**Gallus gallus ARID1B, ARID domain-containing protein**

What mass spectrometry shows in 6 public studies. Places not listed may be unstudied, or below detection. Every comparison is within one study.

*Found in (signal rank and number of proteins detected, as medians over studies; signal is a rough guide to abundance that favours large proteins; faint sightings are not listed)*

  bursa of Fabricius (Gallus gallus with Reticuloendotheliosis virus)  rank 780 of 5600 (1 study)
  midbrain  rank 2400 of 5800 (1 study)
  chondrogenic micromass culture  rank 2900 of 5900 (1 study)
  brain  rank 3400 of 6300 (1 study)

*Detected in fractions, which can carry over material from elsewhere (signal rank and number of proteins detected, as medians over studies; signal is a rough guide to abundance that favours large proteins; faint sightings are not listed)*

  DT40 cells, chromatin  rank 120 of 4200 (1 study)

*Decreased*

  chondrogenic micromass cultures from chicken embryonic limb bud chondroprogenitor cells | day 15 vs day 1 of chondrogenic culture | 2.7-fold (n=3)
  chondrogenic micromass cultures from chicken embryonic limb bud chondroprogenitor cells | day 6 vs day 1 of chondrogenic culture | 1.7-fold (n=3)

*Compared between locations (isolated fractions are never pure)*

  Gallus gallus embryo cells | migrasomes (collagen) vs cell body | 1.6-fold lower (n=3)
  Gallus gallus embryo cells | migrasomes (trypsin) vs cell body | 1.7-fold lower (n=2)